== Homo sapiens SERINC2 – Serine incorporator 2 ==

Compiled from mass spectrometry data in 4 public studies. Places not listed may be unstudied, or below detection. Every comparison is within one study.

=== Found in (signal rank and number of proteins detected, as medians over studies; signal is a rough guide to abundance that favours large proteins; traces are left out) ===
organotypic epidermis — #3600 of 6700 (1 study)
SW480 cells — #4900 of 8500 (1 study)

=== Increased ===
human WI-38 fibroblast cells; aging vs control: 1.8×

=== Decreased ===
early-stage non-small cell lung cancer tumours; large cell carcinoma vs adenocarcinoma: 1.3× (n=22)